Drosophila melanogaster WD repeat-containing protein 82 (Wdr82)

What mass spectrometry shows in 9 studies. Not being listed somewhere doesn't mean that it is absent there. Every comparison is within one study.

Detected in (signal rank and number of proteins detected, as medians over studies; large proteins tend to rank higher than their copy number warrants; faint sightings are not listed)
S2R+ cells  no. 1900 of 4200 (1 study)
prepupa  no. 3000 of 6900 (1 study)
head  no. 3600 of 5800 (2 studies, 3000 to 4200)

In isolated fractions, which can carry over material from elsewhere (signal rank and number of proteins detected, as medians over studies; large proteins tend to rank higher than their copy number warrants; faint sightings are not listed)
embryo, nucleus  no. 340 of 3600 (1 study)
L2-4 cells, chromatin  no. 660 of 3400 (1 study)

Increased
P. entomophila infection (16 h) vs uninfected — dissected guts of adult male Drosophila melanogaster — quantified only in male 16 h infected (n=5)

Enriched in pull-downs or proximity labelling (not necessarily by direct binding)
anti-dCoREST pull-down vs IgG control — anti-dCoREST pull-downs from nuclear extracts of Drosophila melanogaster S2 cells — quantified only in anti-dCoREST (n=4)
hangover-FLAG anti-FLAG IP vs untagged control anti-FLAG IP — nuclear extracts of Drosophila S2 cells — 3.5-fold (n=3)
hangover-GFP anti-GFP IP vs untagged control anti-GFP IP — nuclear extracts of Drosophila S2 cells — 12-fold (n=3)